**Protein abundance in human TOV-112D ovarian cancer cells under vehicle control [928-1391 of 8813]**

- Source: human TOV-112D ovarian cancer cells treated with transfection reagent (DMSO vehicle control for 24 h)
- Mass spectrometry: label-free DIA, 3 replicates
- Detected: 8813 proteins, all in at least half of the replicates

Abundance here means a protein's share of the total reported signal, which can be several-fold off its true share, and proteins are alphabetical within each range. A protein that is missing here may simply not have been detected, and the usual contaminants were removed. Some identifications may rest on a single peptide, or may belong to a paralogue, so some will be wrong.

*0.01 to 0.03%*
- ABCF1, ATP-binding cassette sub-family F member 1
- ABHD16A, Phosphatidylserine lipase ABHD16A
- ABI1, Abl interactor 1
- ACACA, Acetyl-CoA carboxylase 1
- ACADVL, Very long-chain specific acyl-CoA dehydrogenase, mitochondrial
- ACOT2, Acyl-coenzyme A thioesterase 2, mitochondrial
- ACSL3, Fatty acid CoA ligase Acsl3
- ACTR1A, Alpha-centractin
- ADI1, Acireductone dioxygenase
- ADISSP, Adipose-secreted signaling protein
- ADK, Adenosine kinase
- ADSS2, Adenylosuccinate synthetase isozyme 2
- AFG2A, ATPase family gene 2 protein homolog A
- AGPS, Alkyldihydroxyacetonephosphate synthase, peroxisomal
- AK1, Adenylate kinase isoenzyme 1
- AKR1B1, Aldo-keto reductase family 1 member B1
- AKR7A2, Aflatoxin B1 aldehyde reductase member 2
- ALDH3A2, Aldehyde dehydrogenase family 3 member A2
- ALDH9A1, 4-trimethylaminobutyraldehyde dehydrogenase
- ANKRD17, Ankyrin repeat domain-containing protein 17
- AP2M1, AP-2 complex subunit mu
- AP3B1, AP-3 complex subunit beta-1
- APMAP, Adipocyte plasma membrane-associated protein
- ARF4, ADP-ribosylation factor 4
- ARL3, ADP-ribosylation factor-like protein 3
- ATG2B, Autophagy-related protein 2 homolog B
- ATL3, Atlastin-3
- ATP6V1B2, V-type proton ATPase subunit B, brain isoform
- ATXN2L, Ataxin-2-like protein
- BAG6, Large proline-rich protein BAG6
- BAX, Apoptosis regulator BAX
- BCLAF1, Bcl-2-associated transcription factor 1
- BMS1, Ribosome biogenesis protein BMS1 homolog
- BTF3, Transcription factor BTF3
- BYSL, Bystin
- CAPRIN1, Caprin-1
- CARS1, Cysteine--tRNA ligase, cytoplasmic
- CBS, Cystathionine beta-synthase
- CBX5, Chromobox protein homolog 5
- CDK2, Cyclin-dependent kinase 2
- CENPO, Centromere protein O
- CEPT1, Choline/ethanolaminephosphotransferase 1
- CHCHD2, Coiled-coil-helix-coiled-coil-helix domain-containing protein 2
- CHCHD3, MICOS complex subunit MIC19
- CHD4, Chromodomain-helicase-DNA-binding protein 4
- CHMP5, Charged multivesicular body protein 5
- CKAP5, Cytoskeleton-associated protein 5
- CLINT1, Clathrin interactor 1
- CLNS1A, Methylosome subunit pICln
- CMC2, COX assembly mitochondrial protein 2 homolog
- CNIH4, Protein cornichon homolog 4
- CNN2, Calponin-2
- CNPY3, Protein canopy homolog 3
- COA4, Cytochrome c oxidase assembly factor 4 homolog, mitochondrial
- COLGALT1, Procollagen galactosyltransferase 1
- COMT, Catechol O-methyltransferase
- COPB2, Coatomer subunit beta'
- COPE, Coatomer subunit epsilon
- COPS2, COP9 signalosome complex subunit 2
- COPS3, COP9 signalosome complex subunit 3
- COPS4, COP9 signalosome complex subunit 4
- COPZ1, Coatomer subunit zeta-1
- CORO1B, Coronin-1B
- COX20, Cytochrome c oxidase assembly protein COX20, mitochondrial
- CPSF1, Cleavage and polyadenylation specificity factor subunit 1
- CPT1A, Carnitine O-palmitoyltransferase 1, liver isoform
- CRK, Adapter molecule crk
- CRMP1, Dihydropyrimidinase-related protein 1
- CRTAP, Cartilage-associated protein
- CSTF2, Cleavage stimulation factor subunit 2
- CTPS1, CTP synthase 1
- CTSB, Cathepsin B
- DAP3, Small ribosomal subunit protein mS29
- DARS2, Aspartate--tRNA ligase, mitochondrial
- DAZAP1, DAZ-associated protein 1
- DCTN2, Dynactin subunit 2
- DDX19B, ATP-dependent RNA helicase DDX19B
- DDX27, Probable ATP-dependent RNA helicase DDX27
- DDX42, ATP-dependent RNA helicase DDX42
- DDX46, Probable ATP-dependent RNA helicase DDX46
- DDX6, Probable ATP-dependent RNA helicase DDX6
- DECR1, 2,4-dienoyl-CoA reductase [(3E)-enoyl-CoA-producing], mitochondrial
- DHX30, ATP-dependent RNA helicase DHX30
- DIP2A, Disco-interacting protein 2 homolog A
- DIS3L, DIS3-like exonuclease 1
- DKC1, H/ACA ribonucleoprotein complex subunit DKC1
- DLAT, Dihydrolipoyllysine-residue acetyltransferase component of pyruvate dehydrogenase complex, mitochondrial
- DNAAF5, Dynein axonemal assembly factor 5
- DNAJA1, DnaJ homolog subfamily A member 1
- DNAJA2, DnaJ homolog subfamily A member 2
- DNAJB1, DnaJ homolog subfamily B member 1
- DNAJB11, DnaJ homolog subfamily B member 11
- DNAJC7, DnaJ homolog subfamily C member 7
- DNAJC8, DnaJ homolog subfamily C member 8
- DNAJC9, DnaJ homolog subfamily C member 9
- DNM1, Dynamin-1
- DNM1L, Dynamin-1-like protein
- DNMT1, DNA (cytosine-5)-methyltransferase 1
- DNPH1, 5-hydroxymethyl-dUMP N-hydrolase
- DTD1, D-aminoacyl-tRNA deacylase 1
- DYNC1I2, Cytoplasmic dynein 1 intermediate chain 2
- DYNC1LI1, Cytoplasmic dynein 1 light intermediate chain 1
- DYNLL1, Dynein light chain 1, cytoplasmic
- EBNA1BP2, Probable rRNA-processing protein EBP2
- EEF1E1, Eukaryotic translation elongation factor 1 epsilon-1
- EIF2B1, Translation initiation factor eIF2B subunit alpha
- EIF3M, Eukaryotic translation initiation factor 3 subunit M
- EIF4E2, Eukaryotic translation initiation factor 4E type 2
- EIF4G2, Eukaryotic translation initiation factor 4 gamma 2
- ELAC2, Zinc phosphodiesterase ELAC protein 2
- ELOC, Elongin-C
- EMC1, ER membrane protein complex subunit 1
- ENAH, Protein enabled homolog
- ENSA, Alpha-endosulfine
- EPB41L2, Band 4.1-like protein 2
- EPHX1, Epoxide hydrolase 1
- ERAL1, GTPase Era, mitochondrial
- ERLIN1, Erlin-1
- ERP44, Endoplasmic reticulum resident protein 44
- FABP5, Fatty acid-binding protein 5
- FAM136A, Protein FAM136A
- FAM162A, Protein FAM162A
- FAM50A, Protein FAM50A
- FANCI, Fanconi anemia group I protein
- FARSA, Phenylalanine--tRNA ligase alpha subunit
- FHIP2B, FHF complex subunit HOOK-interacting protein 2B
- FKBP14, Peptidyl-prolyl cis-trans isomerase FKBP14
- FKBP2, Peptidyl-prolyl cis-trans isomerase FKBP2
- FKBP9, Peptidyl-prolyl cis-trans isomerase FKBP9
- FTSJ3, pre-rRNA 2'-O-ribose RNA methyltransferase FTSJ3
- FUBP3, Far upstream element-binding protein 3
- FXR1, RNA-binding protein FXR1
- G3BP2, Ras GTPase-activating protein-binding protein 2
- GAR1, H/ACA ribonucleoprotein complex subunit 1
- GATD3, Glutamine amidotransferase-like class 1 domain-containing protein 3, mitochondrial
- GDI1, Rab GDP dissociation inhibitor alpha
- GFM1, Elongation factor G, mitochondrial
- GLS, Glutaminase kidney isoform, mitochondrial
- GLUD1, Glutamate dehydrogenase 1, mitochondrial
- GMFB, Glia maturation factor beta
- GMPS, GMP synthase [glutamine-hydrolyzing]
- GNB1, Guanine nucleotide-binding protein G(I)/G(S)/G(T) subunit beta-1
- GNL3, Guanine nucleotide-binding protein-like 3
- GNPNAT1, Glucosamine 6-phosphate N-acetyltransferase
- GPD2, Glycerol-3-phosphate dehydrogenase, mitochondrial
- GPS1, COP9 signalosome complex subunit 1
- GRWD1, Glutamate-rich WD repeat-containing protein 1
- GTF2A1, Transcription initiation factor IIA subunit 1
- GYG1, Glycogenin-1
- H1-10, Histone H1.10
- H2AC4/H2AC25/H2AC6, Histone H2A type 1-B/E
- HARS1, Histidine--tRNA ligase, cytoplasmic
- HAT1, Histone acetyltransferase type B catalytic subunit
- HMOX1, Heme oxygenase 1
- HNRNPUL1, Heterogeneous nuclear ribonucleoprotein U-like protein 1
- HP1BP3, Heterochromatin protein 1-binding protein 3
- HRAS, GTPase HRas
- HSD17B12, Very-long-chain 3-oxoacyl-CoA reductase
- HSD17B4, Peroxisomal multifunctional enzyme type 2
- HSPA14, Heat shock 70 kDa protein 14
- HSPBP1, Hsp70-binding protein 1
- IKBIP, Inhibitor of nuclear factor kappa-B kinase-interacting protein
- IKBKB, Inhibitor of nuclear factor kappa-B kinase subunit beta
- IRF2BPL, Probable E3 ubiquitin-protein ligase IRF2BPL
- JAM3, Junctional adhesion molecule C
- JPT2, Jupiter microtubule associated homolog 2
- KCTD12, BTB/POZ domain-containing protein KCTD12
- KDM1A, Lysine-specific histone demethylase 1A
- KIF4A, Chromosome-associated kinesin KIF4A
- KLC1, Kinesin light chain 1
- KMT2D, Histone-lysine N-methyltransferase 2D
- KNSTRN, Small kinetochore-associated protein
- KPNA3, Importin subunit alpha-4
- KPNA6, Importin subunit alpha-7
- LAP3, Cytosol aminopeptidase
- LARP4B, La-related protein 4B
- LAS1L, Ribosomal biogenesis protein LAS1L
- LMNA, Prelamin-A/C
- LONP1, Lon protease homolog, mitochondrial
- LRRC47, Leucine-rich repeat-containing protein 47
- LSM6, U6 snRNA-associated Sm-like protein LSm6
- LSM8, U6 snRNA-associated Sm-like protein LSm8
- LUC7L2, Putative RNA-binding protein Luc7-like 2
- MAGED2, Melanoma-associated antigen D2
- MAPK1, Mitogen-activated protein kinase 1
- MDN1, Midasin
- ME2, NAD-dependent malic enzyme, mitochondrial
- MIX23, Protein MIX23
- MPDU1, Mannose-P-dolichol utilization defect 1 protein
- MPHOSPH10, U3 small nucleolar ribonucleoprotein protein MPP10
- MRPL11, Large ribosomal subunit protein uL11m
- MRPL46, Large ribosomal subunit protein mL46
- MRPL50, Large ribosomal subunit protein mL50
- MRPS23, Small ribosomal subunit protein mS23
- MRPS27, Small ribosomal subunit protein mS27
- MRPS28, Small ribosomal subunit protein bS1m
- MRPS9, Small ribosomal subunit protein uS9m
- MSH6, DNA mismatch repair protein Msh6
- MT-ATP8, ATP synthase F(0) complex subunit 8
- MTA1, Metastasis-associated protein MTA1
- MTA2, Metastasis-associated protein MTA2
- MTDH, Protein LYRIC
- MTHFD2, Bifunctional methylenetetrahydrofolate dehydrogenase/cyclohydrolase, mitochondrial
- MTREX, Exosome RNA helicase MTR4
- MTX2, Metaxin-2
- MYDGF, Myeloid-derived growth factor
- MYEF2, Myelin expression factor 2
- MYG1, MYG1 exonuclease
- N4BP1, NEDD4-binding protein 1
- NAA15, N-alpha-acetyltransferase 15, NatA auxiliary subunit
- NAA50, N-alpha-acetyltransferase 50
- NAP1L4, Nucleosome assembly protein 1-like 4
- NAPA, Alpha-soluble NSF attachment protein
- NCKAP1, Nck-associated protein 1
- NCSTN, Nicastrin
- NDRG3, Protein NDRG3
- NDUFA2, NADH dehydrogenase [ubiquinone] 1 alpha subcomplex subunit 2
- NDUFA8, NADH dehydrogenase [ubiquinone] 1 alpha subcomplex subunit 8
- NDUFA9, NADH dehydrogenase [ubiquinone] 1 alpha subcomplex subunit 9, mitochondrial
- NDUFB10, NADH dehydrogenase [ubiquinone] 1 beta subcomplex subunit 10
- NDUFB11, NADH dehydrogenase [ubiquinone] 1 beta subcomplex subunit 11, mitochondrial
- NDUFS2, NADH dehydrogenase [ubiquinone] iron-sulfur protein 2, mitochondrial
- NEDD8, Ubiquitin-like protein NEDD8
- NFU1, NFU1 iron-sulfur cluster scaffold homolog, mitochondrial
- NHERF1, Na(+)/H(+) exchange regulatory cofactor NHE-RF1
- NHERF2, Na(+)/H(+) exchange regulatory cofactor NHE-RF2
- NHP2, H/ACA ribonucleoprotein complex subunit 2
- NIFK, MKI67 FHA domain-interacting nucleolar phosphoprotein
- NOL11, Nucleolar protein 11
- NOL7, U3 small nucleolar RNA-associated protein NOL7
- NOMO2, BOS complex subunit NOMO2
- NOPCHAP1, NOP protein chaperone 1
- NPM3, Nucleoplasmin-3
- NRM, Nurim
- NSF, Vesicle-fusing ATPase
- NSUN2, RNA cytosine C(5)-methyltransferase NSUN2
- NT5DC2, 5'-nucleotidase domain-containing protein 2
- NUCB1, Nucleobindin-1
- NUDT1, Oxidized purine nucleoside triphosphate hydrolase
- NUP107, Nuclear pore complex protein Nup107
- NUP155, Nuclear pore complex protein Nup155
- NUP62, Nuclear pore glycoprotein p62
- NUP93, Nuclear pore complex protein Nup93
- NXN, Nucleoredoxin
- OCIAD1, OCIA domain-containing protein 1
- OSTC, Oligosaccharyltransferase complex subunit OSTC
- OXSR1, Serine/threonine-protein kinase OSR1
- P4HA1, Prolyl 4-hydroxylase subunit alpha-1
- PAFAH1B1, Platelet-activating factor acetylhydrolase IB subunit beta
- PAFAH1B3, Platelet-activating factor acetylhydrolase IB subunit alpha1
- PCBP3, Poly(rC)-binding protein 3
- PCM1, Pericentriolar material 1 protein
- PCMT1, Protein-L-isoaspartate(D-aspartate) O-methyltransferase
- PDHA1, Pyruvate dehydrogenase E1 component subunit alpha, somatic form, mitochondrial
- PELP1, Proline-, glutamic acid- and leucine-rich protein 1
- PEPD, Xaa-Pro dipeptidase
- PFDN6, Prefoldin subunit 6
- PFKM, ATP-dependent 6-phosphofructokinase, muscle type
- PLBD2, Putative phospholipase B-like 2
- PLEC, Plectin
- PLOD1, Procollagen-lysine,2-oxoglutarate 5-dioxygenase 1
- PNP, Purine nucleoside phosphorylase
- POLDIP2, Polymerase delta-interacting protein 2
- POLDIP3, Polymerase delta-interacting protein 3
- POLE3, DNA polymerase epsilon subunit 3
- POLR1E, DNA-directed RNA polymerase I subunit RPA49
- POLR2E, DNA-directed RNA polymerases I, II, and III subunit RPABC1
- POLR2L, DNA-directed RNA polymerases I, II, and III subunit RPABC5
- POR, NADPH--cytochrome P450 reductase
- PPAT, Amidophosphoribosyltransferase
- PPIH, Peptidyl-prolyl cis-trans isomerase H
- PPIL1, Peptidyl-prolyl cis-trans isomerase-like 1
- PPP1R7, Protein phosphatase 1 regulatory subunit 7
- PPP2R5D, Serine/threonine-protein phosphatase 2A 56 kDa regulatory subunit delta isoform
- PQBP1, Polyglutamine-binding protein 1
- PREP, Prolyl endopeptidase
- PRKAR1A, cAMP-dependent protein kinase type I-alpha regulatory subunit
- PRMT5, Protein arginine N-methyltransferase 5
- PROSER1, Proline and serine-rich protein 1
- PRPF31, U4/U6 small nuclear ribonucleoprotein Prp31
- PRPF40A, Pre-mRNA-processing factor 40 homolog A
- PRXL2A, Peroxiredoxin-like 2A
- PSMB6, Proteasome subunit beta type-6
- PSMD3, 26S proteasome non-ATPase regulatory subunit 3
- PSMD4, 26S proteasome non-ATPase regulatory subunit 4
- PSMD6, 26S proteasome non-ATPase regulatory subunit 6
- PSMG1, Proteasome assembly chaperone 1
- PTPA, Serine/threonine-protein phosphatase 2A activator
- PTRHD1, Putative peptidyl-tRNA hydrolase PTRHD1
- PYCR1, Pyrroline-5-carboxylate reductase 1, mitochondrial
- PYGB, Glycogen phosphorylase, brain form
- QKI, KH domain-containing RNA-binding protein QKI
- RAB10, Ras-related protein Rab-10
- RAB21, Ras-related protein Rab-21
- RAB32, Ras-related protein Rab-32
- RAB6B, Ras-related protein Rab-6B
- RABL6, Rab-like protein 6
- RAD23A, UV excision repair protein RAD23 homolog A
- RALA, Ras-related protein Ral-A
- RANBP2, E3 SUMO-protein ligase RanBP2
- RAP2B, Ras-related protein Rap-2b
- RBM12, RNA-binding protein 12
- RCC1, Regulator of chromosome condensation
- RCN2, Reticulocalbin-2
- RECQL, ATP-dependent DNA helicase Q1
- RER1, Protein RER1
- RHEB, GTP-binding protein Rheb
- RNPEP, Aminopeptidase B
- RPL34, Large ribosomal subunit protein eL34
- RRBP1, Ribosome-binding protein 1
- RRM1, Ribonucleoside-diphosphate reductase large subunit
- RRP1, Ribosomal RNA processing protein 1 homolog A
- RRP1B, Ribosomal RNA processing protein 1 homolog B
- RRS1, Ribosome biogenesis regulatory protein homolog
- RTCB, RNA-splicing ligase RtcB homolog
- S100A10, Protein S100-A10
- SAFB, Scaffold attachment factor B1
- SAMM50, Sorting and assembly machinery component 50 homolog
- SBDS, Ribosome maturation protein SBDS
- SCAMP3, Secretory carrier-associated membrane protein 3
- SCARB2, Lysosome membrane protein 2
- SCO1, Protein SCO1 homolog, mitochondrial
- SCP2, Sterol carrier protein 2
- SDHA, Succinate dehydrogenase [ubiquinone] flavoprotein subunit, mitochondrial
- SEC22B, Vesicle-trafficking protein SEC22b
- SEC31A, Protein transport protein Sec31A
- SEPTIN6, Septin-6
- SEPTIN9, Septin-9
- SF3A2, Splicing factor 3A subunit 2
- SF3A3, Splicing factor 3A subunit 3
- SF3B4, Splicing factor 3B subunit 4
- SF3B5, Splicing factor 3B subunit 5
- SF3B6, Splicing factor 3B subunit 6
- SGTA, Small glutamine-rich tetratricopeptide repeat-containing protein alpha
- SH3BGRL, Adapter SH3BGRL
- SH3GL1, Endophilin-A2
- SKIC8, Superkiller complex protein 8
- SMARCA1, SWI/SNF-related matrix-associated actin-dependent regulator of chromatin subfamily A member 1
- SMC2, Structural maintenance of chromosomes protein 2
- SMC3, Structural maintenance of chromosomes protein 3
- SMC4, Structural maintenance of chromosomes protein 4
- SNRPF, Small nuclear ribonucleoprotein F
- SNRPGP15/SNRPG, Putative small nuclear ribonucleoprotein G-like protein 15
- SON, Protein SON
- SPAG9, C-Jun-amino-terminal kinase-interacting protein 4
- SPTBN1, Spectrin beta chain, non-erythrocytic 1
- SRI, Sorcin
- SRP72, Signal recognition particle subunit SRP72
- SRSF10, Serine/arginine-rich splicing factor 10
- SSR3, Translocon-associated protein subunit gamma
- STAT1, Signal transducer and activator of transcription 1-alpha/beta
- STT3B, Dolichyl-diphosphooligosaccharide--protein glycosyltransferase subunit STT3B
- STX7, Syntaxin-7
- SUCLA2, Succinate--CoA ligase [ADP-forming] subunit beta, mitochondrial
- SUCLG1, Succinate--CoA ligase [ADP/GDP-forming] subunit alpha, mitochondrial
- SUCLG2, Succinate--CoA ligase [GDP-forming] subunit beta, mitochondrial
- SUGT1, Protein SGT1 homolog
- TAF15, TATA-binding protein-associated factor 2N
- TCF4, Transcription factor 4
- TCOF1, Treacle protein
- TFAM, Transcription factor A, mitochondrial
- THY1, Thy-1 membrane glycoprotein
- TIMM50, Mitochondrial import inner membrane translocase subunit TIM50
- TM9SF3, Transmembrane 9 superfamily member 3
- TMED5, Transmembrane emp24 domain-containing protein 5
- TMEM123, Porimin
- TMEM97, Sigma intracellular receptor 2
- TMX2, Thioredoxin-related transmembrane protein 2
- TNPO1, Transportin-1
- TOMM22, Mitochondrial import receptor subunit TOM22 homolog
- TP53I3, Quinone oxidoreductase PIG3
- TPP1, Tripeptidyl-peptidase 1
- TPR, Nucleoprotein TPR
- TRA2A, Transformer-2 protein homolog alpha
- TRIR, Telomerase RNA component interacting RNase
- TRMT10C, tRNA methyltransferase 10 homolog C
- TSR1, Pre-rRNA-processing protein TSR1 homolog
- TTLL12, Tubulin--tyrosine ligase-like protein 12
- TUBAL3, Tubulin alpha chain-like 3
- TWF2, Twinfilin-2
- TXNDC12, Thioredoxin domain-containing protein 12
- TXNDC5, Thioredoxin domain-containing protein 5
- TXNL1, Thioredoxin-like protein 1
- TXNRD1, Thioredoxin reductase 1, cytoplasmic
- U2SURP, U2 snRNP-associated SURP motif-containing protein
- UAP1, UDP-N-acetylhexosamine pyrophosphorylase
- UBAP2L, Ubiquitin-associated protein 2-like
- UBE2G2, Ubiquitin-conjugating enzyme E2 G2
- UBE2M, NEDD8-conjugating enzyme Ubc12
- UBE2T, Ubiquitin-conjugating enzyme E2 T
- UBE2V1, Ubiquitin-conjugating enzyme E2 variant 1
- UBE4B, Ubiquitin conjugation factor E4 B
- UBQLN2, Ubiquilin-2
- UCK2, Uridine-cytidine kinase 2
- UGDH, UDP-glucose 6-dehydrogenase
- UQCC2, Ubiquinol-cytochrome c reductase complex assembly factor 2
- UQCR10, Cytochrome b-c1 complex subunit 9
- UQCRFS1, Cytochrome b-c1 complex subunit Rieske, mitochondrial
- URM1, Ubiquitin-related modifier 1
- UTP14A, U3 small nucleolar RNA-associated protein 14 homolog A
- UTP15, U3 small nucleolar RNA-associated protein 15 homolog
- UTP4, U3 small nucleolar RNA-associated protein 4 homolog
- VCL, Vinculin
- VPS29, Vacuolar protein sorting-associated protein 29
- VPS35, Vacuolar protein sorting-associated protein 35
- VRK1, Serine/threonine-protein kinase VRK1
- VTA1, Vacuolar protein sorting-associated protein VTA1 homolog
- WDR5, WD repeat-containing protein 5
- WDR75, WD repeat-containing protein 75
- XPNPEP1, Xaa-Pro aminopeptidase 1
- XPO5, Exportin-5
- XPOT, Exportin-T
- XRN2, 5'-3' exoribonuclease 2
- YBX3, Y-box-binding protein 3
- ZMPSTE24, CAAX prenyl protease 1 homolog

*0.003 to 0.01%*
- ACTL6A, Actin-like protein 6A
- AK3, GTP:AMP phosphotransferase AK3, mitochondrial
- APP, Amyloid-beta precursor protein
- ATAD3B, ATPase family AAA domain-containing protein 3B
- ATP6V1E1, V-type proton ATPase subunit E 1
- CAMK2G, Calcium/calmodulin-dependent protein kinase type II subunit gamma
- CAPNS1, Calpain small subunit 1
- COA6, Cytochrome c oxidase assembly factor 6 homolog
- COPS6, COP9 signalosome complex subunit 6
- EIF2AK2, Interferon-induced, double-stranded RNA-activated protein kinase
- ELOVL5, Very long chain fatty acid elongase 5
- EMD, Emerin
- GNA11, Guanine nucleotide-binding protein subunit alpha-11
- GRB2, Growth factor receptor-bound protein 2
- GSTK1, Glutathione S-transferase kappa 1
- HMGCS1, Hydroxymethylglutaryl-CoA synthase, cytoplasmic
- IDH2, Isocitrate dehydrogenase [NADP], mitochondrial
- LARP4, La-related protein 4
- LYAR, Cell growth-regulating nucleolar protein
- LYPLA1, Acyl-protein thioesterase 1
- MAT2B, Methionine adenosyltransferase 2 subunit beta
- MED14, Mediator of RNA polymerase II transcription subunit 14
- MRPL21, Large ribosomal subunit protein bL21m
- MRPL45, Large ribosomal subunit protein mL45
- MRPS7, Small ribosomal subunit protein uS7m
- MTCH1, Mitochondrial carrier homolog 1
- MYH10, Myosin-10
- NCAPG, Condensin complex subunit 3
- NDUFV2, NADH dehydrogenase [ubiquinone] flavoprotein 2, mitochondrial
- NOLC1, Nucleolar and coiled-body phosphoprotein 1
- NUP133, Nuclear pore complex protein Nup133
- NUP43, Nucleoporin Nup43
- OGT, UDP-N-acetylglucosamine--peptide N-acetylglucosaminyltransferase 110 kDa subunit
- PEA15, Astrocytic phosphoprotein PEA-15
- PPP2R2A, Serine/threonine-protein phosphatase 2A 55 kDa regulatory subunit B alpha isoform
- PYCR2, Pyrroline-5-carboxylate reductase 2
- ROCK1, Rho-associated protein kinase 1
- SAE1, SUMO-activating enzyme subunit 1
- SAP30BP, SAP30-binding protein
- SCYL2, SCY1-like protein 2
- SLC25A1, Tricarboxylate transport protein, mitochondrial
- SLC25A13, Electrogenic aspartate/glutamate antiporter SLC25A13, mitochondrial
- SNRPB2, U2 small nuclear ribonucleoprotein B''
- SNX3, Sorting nexin-3
- SRP68, Signal recognition particle subunit SRP68
- SUPV3L1, ATP-dependent RNA helicase SUPV3L1, mitochondrial
- TECR, Very-long-chain enoyl-CoA reductase
- TRMT112, Multifunctional methyltransferase subunit TRM112-like protein
- WDR12, Ribosome biogenesis protein WDR12